HSD17B4 17-beta-hydroxysteroid dehydrogenase type IV in Gallus gallus

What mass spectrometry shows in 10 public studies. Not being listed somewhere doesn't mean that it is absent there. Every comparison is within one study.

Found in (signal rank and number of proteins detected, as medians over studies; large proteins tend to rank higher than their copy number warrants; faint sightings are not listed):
* liver  #280 of 3300 (2 studies, 260 to 300)
* bursa of Fabricius (Gallus gallus with Reticuloendotheliosis virus)  #650 of 5600 (1 study)
* embryonic fibroblasts  #430 of 2300 (1 study)
* chondrogenic micromass culture  #1100 of 5900 (1 study)
* brain  #1200 of 6300 (1 study)
* DT40 cells  #1200 of 5100 (2 studies, 1200 to 1300)
* midbrain  #2300 of 5800 (1 study)

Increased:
* chondrogenic micromass cultures from chicken embryonic limb bud chondroprogenitor cells | day 15 vs day 1 of chondrogenic culture | 1.9x (n=3)

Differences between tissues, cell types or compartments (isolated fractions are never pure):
* Gallus gallus embryo cells | migrasomes (trypsin) vs cell body | 3x higher (n=2)